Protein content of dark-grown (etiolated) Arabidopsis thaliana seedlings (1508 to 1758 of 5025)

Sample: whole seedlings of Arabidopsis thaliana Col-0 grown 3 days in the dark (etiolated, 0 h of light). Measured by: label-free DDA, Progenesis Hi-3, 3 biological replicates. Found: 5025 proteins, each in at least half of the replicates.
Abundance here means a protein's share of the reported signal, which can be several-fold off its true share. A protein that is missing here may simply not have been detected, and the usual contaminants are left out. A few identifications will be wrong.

• Oil body-associated protein 2C (OBAP2C): 100 ppm
• Protein ROOT HAIR DEFECTIVE 3 (RHD3): 100 ppm
• Nuclear protein-like (At5g64270): 100 ppm
• Isoleucine--tRNA ligase, cytoplasmic (At4g10320): 100 ppm
• Protein RETICULATA-RELATED 4, chloroplastic (RER4): 100 ppm
• Probable carboxylesterase 12 (CXE12): 100 ppm
• Pinoresinol reductase 2 (PRR2): 100 ppm
• Dolichyl-diphosphooligosaccharide--protein glycosyltransferase 48 kDa subunit (OST48): 100 ppm
• Multiple organellar RNA editing factor 8, chloroplastic/mitochondrial (MORF8): 100 ppm
• Cell wall integrity/stress response component (At5g66090): 100 ppm
• Glucose-6-phosphate 1-dehydrogenase 6, cytoplasmic (G6PD6): 100 ppm
• Protein-tyrosine-phosphatase PTP1 (PTP1): 100 ppm
• Chloroplast stem-loop binding protein of 41 kDa b, chloroplastic (CSP41B): 99 ppm
• GDSL esterase/lipase At1g29660 (At1g29660): 99 ppm
• PHD finger protein ALFIN-LIKE 7 (AL7/AL6): 99 ppm
• Protein EARLY-RESPONSIVE TO DEHYDRATION 7, chloroplastic (ERD7): 99 ppm
• Superoxide dismutase [Fe] 2, chloroplastic (FSD2): 99 ppm
• Eukaryotic translation initiation factor 3 subunit B (TIF3B1): 99 ppm
• Protein disulfide-isomerase 5-1 (PDIL5-1): 99 ppm
• Tubulin beta-1 chain (TUBB1): 99 ppm
• Beta carbonic anhydrase 5, chloroplastic (BCA5): 99 ppm
• 16 kDa phloem protein 2 (PP16-2): 99 ppm
• Serine hydroxymethyltransferase 2, mitochondrial (SHM2): 99 ppm
• Thioredoxin-like protein Clot (At5g42850): 99 ppm
• Alpha-L-arabinofuranosidase 1 (ASD1): 99 ppm
• Protein MEMO1 (At2g25280): 99 ppm
• Endoglucanase 10 (At1g75680/At1g19940): 99 ppm
• Small ribosomal subunit protein eS24y (RPS24B): 99 ppm
• GDP-mannose 4,6 dehydratase 1 (GMD1): 99 ppm
• Leucine aminopeptidase 3, chloroplastic (LAP3): 98 ppm
• Protein CDI (CDI): 98 ppm
• Syntaxin-22 (SYP22/SYP23): 98 ppm
• Glutathione S-transferase U5 (GSTU5): 98 ppm
• Proline--tRNA ligase, chloroplastic/mitochondrial (OVA6): 98 ppm
• Aquaporin TIP2-3 (TIP2-3): 98 ppm
• AT4G38420 protein (At4g38420): 98 ppm
• Small ribosomal subunit protein uS17x (RPS11C): 97 ppm
• Uncharacterized protein At1g16730 (At1g16730): 97 ppm
• H/ACA ribonucleoprotein complex subunit 2-like protein (At5g08180): 97 ppm
• Serine carboxypeptidase-like 35 (SCPL35): 97 ppm
• Protein DJ-1 homolog B (DJ1B): 97 ppm
• Omega-6 fatty acid desaturase, chloroplastic (FAD6): 97 ppm
• 3-hydroxyacyl-[acyl-carrier-protein] dehydratase (At2g22230): 97 ppm
• Proteasome subunit beta type-7-A (PBB1): 97 ppm
• At1g54500/F20D21_31 (At1g54500): 96 ppm
• Large ribosomal subunit protein uL3c (RPL3A): 96 ppm
• Bifunctional L-3-cyanoalanine synthase/cysteine synthase D2 (CYSD2): 96 ppm
• Probable plastid-lipid-associated protein 4, chloroplastic (PAP4): 96 ppm
• Equilibrative nucleotide transporter 1 (ENT1): 96 ppm
• Outer envelope protein 61 (OEP61): 96 ppm
• V-type proton ATPase subunit d2 (VHA-d2): 96 ppm
• Jacalin-related lectin 11 (JAL11): 96 ppm
• Threonine--tRNA ligase, mitochondrial 1 (THRRS/At1g17960): 96 ppm
• Large ribosomal subunit protein uL14x/uL14z/uL14y (RPL23A): 96 ppm
• (DL)-glycerol-3-phosphatase 2 (GPP2): 96 ppm
• NADH dehydrogenase [ubiquinone] iron-sulfur protein 7, mitochondrial (At5g11770): 96 ppm
• Laccase-7 (LAC7): 96 ppm
• 3-oxo-Delta(4,5)-steroid 5-beta-reductase (VEP1): 96 ppm
• Sm-like protein LSM36B (LSM6B/LSM6A): 96 ppm
• (thale cress) hypothetical protein (At2g21270): 95 ppm
• Protochlorophyllide reductase C, chloroplastic (PORC): 95 ppm
• Pleckstrin homology domain-containing protein 1 (PH1): 95 ppm
• Glutathione S-transferase F6 (GSTF6): 95 ppm
• Bifunctional monothiol glutaredoxin-S16, chloroplastic (GRXS16): 95 ppm
• NADP-dependent malic enzyme 4, chloroplastic (NADP-ME4): 95 ppm
• Glutathione S-transferase U27 (GSTU27): 95 ppm
• Calcium-transporting ATPase 4, endoplasmic reticulum-type (ECA4): 95 ppm
• Bifunctional 3-dehydroquinate dehydratase/shikimate dehydrogenase, chloroplastic (EMB3004): 95 ppm
• NAP1-related protein 2 (NRP2): 95 ppm
• AT4G00860.1: 95 ppm
• protein-synthesizing GTPase (At1g04170): 95 ppm
• At4g05400 (At4g05400): 94 ppm
• BSD domain-containing protein (At1g03350): 94 ppm
• Large ribosomal subunit protein eL22y (RPL22C): 94 ppm
• Chaperonin 60 subunit beta 3, chloroplastic (CPN60B3): 94 ppm
• Eukaryotic translation initiation factor isoform 4E (EIF(ISO)4E): 94 ppm
• Uncharacterized protein (At1g69250): 94 ppm
• Serine/threonine-protein phosphatase PP2A-1 catalytic subunit (PP2A1): 94 ppm
• Phosphoribosylformylglycinamidine cyclo-ligase, chloroplastic (PUR5): 94 ppm
• Peroxisomal membrane protein 11E (PEX11E): 94 ppm
• Probable mitochondrial-processing peptidase subunit alpha-2, chloroplastic/mitochondrial (MPPalpha2): 94 ppm
• Lectin-like protein At1g53070 (At1g53070): 94 ppm
• V-type proton ATPase subunit H (VHA-H): 94 ppm
• Diaminopimelate epimerase, chloroplastic (DAPF): 94 ppm
• HINT 2 (At1g31160): 93 ppm
• Early nodulin-like protein 2 (ENODL2): 93 ppm
• Putative chloroplast RNA binding protein (At2g35410): 93 ppm
• Phenylalanine ammonia-lyase 2 (PAL2): 93 ppm
• Tropinone reductase homolog At5g06060 (At5g06060): 93 ppm
• Peroxisome biogenesis protein 19-2 (PEX19-2): 93 ppm
• Pectinesterase inhibitor 7 (PMEI7): 93 ppm
• Protein PLASTID TRANSCRIPTIONALLY ACTIVE 12, chloroplastic (PTAC12): 93 ppm
• Ubiquitin-conjugating enzyme E2 variant 1C (UEV1C): 92 ppm
• Glutathione S-transferase U7 (GSTU7): 92 ppm
• Small ribosomal subunit protein uS7y (RPS5B): 92 ppm
• Uncharacterized protein At1g05320 (At1g05320): 92 ppm
• Large ribosomal subunit protein eL36x (RPL36C/RPL36B): 92 ppm
• Palmitoyl-protein thioesterase 1 (At3g60340): 92 ppm
• NADH dehydrogenase [ubiquinone] iron-sulfur protein 6, mitochondrial (At3g03070): 92 ppm
• Chlorophyll a-b binding protein CP29.2, chloroplastic (LHCB4.2): 92 ppm
• Protodermal factor 1 (PDF1): 92 ppm
• Thiohydroximate-O-sulfate sulfur/sulfate-lyase (nitrile-forming) NSP5 (NSP5): 92 ppm
• Thylakoid lumenal 19 kDa protein, chloroplastic (At3g63540): 92 ppm
• MAR-binding filament-like protein 1 (MFP1): 91 ppm
• Gamma-soluble NSF attachment protein (GSNAP): 91 ppm
• Peroxisomal membrane protein PEX14 (PEX14): 91 ppm
• UDP-glycosyltransferase 73B1 (UGT73B1): 91 ppm
• T14P8.17 (At4g02360): 91 ppm
• Leucine-rich repeat extensin-like protein 3 (LRX3): 91 ppm
• RGG repeats nuclear RNA binding protein A (RGGA): 91 ppm
• (thale cress) hypothetical protein (At5g66780): 91 ppm
• Stearoyl-[acyl-carrier-protein] 9-desaturase 7, chloroplastic (FAB2/S-ACP-DES3/S-ACP-DES2): 91 ppm
• Probable 3-beta-hydroxysteroid-Delta(8),Delta(7)-isomerase (At1g20050): 91 ppm
• Protein FLUORESCENT IN BLUE LIGHT, chloroplastic (FLU): 91 ppm
• Chaperone protein dnaJ 50 (C50): 91 ppm
• Novel plant SNARE 13 (NPSN13): 91 ppm
• Protein THYLAKOID FORMATION 1, chloroplastic (THF1): 90 ppm
• Aspartate--tRNA ligase 2, cytoplasmic (IBI1): 90 ppm
• Probable inactive shikimate kinase like 2, chloroplastic (SKL2): 90 ppm
• Delta(3,5)-Delta(2,4)-dienoyl-CoA isomerase, peroxisomal (DCI1): 90 ppm
• Serine/threonine protein phosphatase 2A 55 kDa regulatory subunit B beta isoform (PP2AB2): 90 ppm
• Soluble inorganic pyrophosphatase 2 (PPA2): 90 ppm
• Probable flavonol synthase 5 (FLS5): 90 ppm
• Calcium-transporting ATPase 8, plasma membrane-type (ACA8): 90 ppm
• Cyclase-like protein 1 (CYCLASE1): 90 ppm
• Inositol-3-phosphate synthase isozyme 1 (IPS1): 90 ppm
• Magnesium-chelatase subunit ChlH, chloroplastic (CHLH): 90 ppm
• Ras-related protein RABF1 (RABF1): 90 ppm
• Small ribosomal subunit protein eS7z (RPS7A): 90 ppm
• Aldehyde oxidase 4 (AAO4): 90 ppm
• PDZ domain-containing protein (At5g57950): 90 ppm
• Ras-related protein RABA1a (RABA1A): 90 ppm
• Prolyl 4-hydroxylase 5 (P4H5/P4H3/P4H11): 90 ppm
• Probable desiccation-related protein LEA14 (LEA14): 90 ppm
• Protein FREE1 (FREE1): 90 ppm
• Ras-related protein RABG3e (RABG3E): 89 ppm
• Uncharacterized protein (At4g15790): 89 ppm
• Protein STRICTOSIDINE SYNTHASE-LIKE 8 (SSL8): 89 ppm
• Beta-hexosaminidase 3 (HEXO3): 89 ppm
• Expansin-A11 (EXPA11): 89 ppm
• Mitochondrial import inner membrane translocase subunit TIM44-2 (TIM44-2/TIM44-1): 89 ppm
• Excitatory amino acid transporter (At4g20150): 89 ppm
• Calcium-binding EF hand family protein (At1g21630): 89 ppm
• Inositol-tetrakisphosphate 1-kinase 1 (ITPK1): 89 ppm
• Ras-related protein RABA1d (RABA1D): 89 ppm
• Ubiquitin-conjugating enzyme family protein (At1g51730): 88 ppm
• Chlorophyll a-b binding protein CP26, chloroplastic (LHCB5): 88 ppm
• DNA damage-repair/toleration protein DRT102 (DRT102): 88 ppm
• At2g21530 (At2g21530): 88 ppm
• glucose-6-phosphate 1-epimerase (At5g57330): 88 ppm
• Bifunctional protein FolD 2 (FOLD2): 88 ppm
• RNA-binding protein CP31B, chloroplastic (CP31B): 88 ppm
• Mitochondrial carnitine/acylcarnitine carrier-like protein (BOU): 88 ppm
• RNA-binding (RRM/RBD/RNP motifs) family protein (At1g78260): 88 ppm
• Folylpolyglutamate synthase (FPGS1/FPGS3): 88 ppm
• Photosystem I reaction center subunit XI, chloroplastic (PSAL): 88 ppm
• AT5G40490.1: 87 ppm
• Fe-S cluster assembly factor HCF101, chloroplastic (HCF101): 87 ppm
• Argininosuccinate synthase, chloroplastic (At4g24830): 87 ppm
• Eukaryotic translation initiation factor 3 subunit L (At5g25754): 87 ppm
• Phosphatidylinositol 3,4,5-trisphosphate 3-phosphatase and protein-tyrosine-phosphatase PTEN2A (PTEN2A): 87 ppm
• AT3G55200.1: 87 ppm
• Sec-independent protein translocase protein TATB, chloroplastic (TATB): 87 ppm
• Receptor-like protein kinase FERONIA (FER): 87 ppm
• Xylulose kinase 2 (XK2): 87 ppm
• (thale cress) hypothetical protein (At1g01170): 86 ppm
• Alpha-glucan phosphorylase 2, cytosolic (PHS2): 86 ppm
• ACT domain-containing protein ACR12 (ACR12): 86 ppm
• Peroxidase 30 (PER30): 86 ppm
• Basic endochitinase B (CHI-B): 86 ppm
• Ras-related protein RABG3b (RABG3B): 86 ppm
• Signal recognition particle subunit SRP72 (At1g67680): 86 ppm
• Uncharacterized protein At3g62530 (At3g62530): 86 ppm
• Alanine--glyoxylate aminotransferase 2 homolog 1, mitochondrial (AGT2): 86 ppm
• GLABRA2 expression modulator (GEM): 86 ppm
• Casparian strip membrane protein 2 (CASP2): 86 ppm
• Serine carboxypeptidase-like 26 (SCPL26): 86 ppm
• Ubiquitin carboxyl-terminal hydrolase 14 (UBP14): 85 ppm
• Uroporphyrinogen decarboxylase 1, chloroplastic (HEME1): 85 ppm
• Tryptophan--tRNA ligase, cytoplasmic (At3g04600): 85 ppm
• Small ribosomal subunit protein bS20c (RPS20): 85 ppm
• 5-oxoprolinase 1 (OXP1): 85 ppm
• Glutathione S-transferase U17 (GSTU17): 85 ppm
• Protein arginine N-methyltransferase 1.1 (PRMT11): 85 ppm
• AT3G07480.1: 85 ppm
• (thale cress) hypothetical protein (At1g21670): 85 ppm
• AT5G23890 protein (At5g23890): 85 ppm
• ADP-ribosylation factor-like protein 8b (ARL8B/ARL8A): 85 ppm
• Outer envelope pore protein 16-3, chloroplastic/mitochondrial (OEP163): 85 ppm
• Actin-depolymerizing factor 2 (ADF2): 85 ppm
• Protein YCF54, chloroplastic (YCF54): 85 ppm
• Glutamyl-tRNA(Gln) amidotransferase subunit C, chloroplastic/mitochondrial (GATC): 85 ppm
• Peptidyl-prolyl cis-trans isomerase CYP19-4 (CYP19-4): 84 ppm
• Ketose-bisphosphate aldolase class-II family protein (At1g18270): 84 ppm
• At3g05070 (At3g05070): 84 ppm
• Syntaxin-121 (SYP121): 84 ppm
• NAD(P)-binding domain-containing protein (At5g10730): 84 ppm
• Probable mitochondrial saccharopine dehydrogenase-like oxidoreductase At5g39410 (At5g39410): 84 ppm
• 4-coumarate--CoA ligase-like 7 (4CLL7): 84 ppm
• 65-kDa microtubule-associated protein 1 (MAP65-1): 84 ppm
• AT4G16450.1: 84 ppm
• PsbP-like protein 1, chloroplastic (PPL1): 83 ppm
• Prolyl endopeptidase (At1g76140): 83 ppm
• TLR4 regulator/MIR-interacting MSAP protein (At1g42480): 83 ppm
• U2 small nuclear ribonucleoprotein B'' (U2B''): 83 ppm
• AT4G38810.2: 83 ppm
• Glutathione S-transferase U24 (GSTU24): 83 ppm
• Chorismate synthase, chloroplastic (EMB1144): 83 ppm
• 3-ketoacyl-CoA synthase 10 (FDH/HIC/KCS14): 83 ppm
• Transmembrane 9 superfamily member 2 (TMN2): 83 ppm
• AT1G74910.1: 83 ppm
• Cytochrome b6 (petB): 82 ppm
• Glutathione S-transferase Z1 (GSTZ1): 82 ppm
• Large ribosomal subunit protein eL33z (RPL35AB/RPL35AA/RPL35AC): 82 ppm
• Glutathione S-transferase U26 (GSTU26): 82 ppm
• Heat shock protein 90-4 (HSP90-4): 82 ppm
• Multiple inositol polyphosphate phosphatase 1 (At1g09870): 82 ppm
• Nuclear pore complex protein NUP98A (NUP98A): 82 ppm
• Vesicle transport v-SNARE 11 (VTI11): 81 ppm
• Pre-mRNA-processing factor 19 homolog 2 (PRP19B): 81 ppm
• (thale cress) hypothetical protein (At5g10830): 81 ppm
• Patellin-5 (PATL5): 81 ppm
• 24-methylenesterol C-methyltransferase 2 (SMT2): 81 ppm
• AT4g12340/T4C9_180 (At4g12340): 81 ppm
• Anaerobic nitrite reductase AHB2 (AHB2): 81 ppm
• AMP deaminase (AMPD): 81 ppm
• Fasciclin-like arabinogalactan protein 10 (FLA10): 81 ppm
• Small ribosomal subunit protein uS11x (RPS14C): 81 ppm
• 3-phosphoshikimate 1-carboxyvinyltransferase, chloroplastic (At2g45300): 81 ppm
• ATP phosphoribosyltransferase 2, chloroplastic (HISN1B): 81 ppm
• Glutathione S-transferase L2, chloroplastic (GSTL2): 81 ppm
• Large ribosomal subunit protein uL6x (RPL9D): 81 ppm
• Small ribosomal subunit protein uS17c (RPS17): 81 ppm
• (thale cress) hypothetical protein (At3g04710): 81 ppm
• Tubulin-folding cofactor B (TFCB): 81 ppm
• GBF-interacting protein 1 N-terminal domain-containing protein (At1g29370): 81 ppm
• Endoplasmic reticulum transmembrane protein (At5g42570): 80 ppm
• Uncharacterized protein At1g71500 (At1g71500): 80 ppm
• Aldo-keto reductase family 4 member C8 (AKR4C8/AKR4C9): 80 ppm
• SKP1-like protein 1B (SKP1B): 80 ppm
• Abscisic acid receptor PYR1 (PYR1): 80 ppm
• Class V chitinase (ChiC): 80 ppm
• Acetolactate synthase small subunit 1, chloroplastic (AHASS1): 80 ppm
• AT5G14540 protein (At5g14540): 80 ppm
• Glycoside hydrolase family 19 catalytic domain-containing protein (At4g01700): 80 ppm
• 10 kDa chaperonin 1, chloroplastic (CPN10-1): 80 ppm
• Sister chromatid cohesion protein PDS5 homolog C (PDS5C): 80 ppm
• Aldehyde dehydrogenase family 3 member H1 (ALDH3H1): 80 ppm
• Glucose-1-phosphate adenylyltransferase large subunit 1, chloroplastic (ADG2): 80 ppm
• AT1G34220.2: 80 ppm
• Germin-like protein subfamily 2 member 1 (GLP4/At1g02335): 80 ppm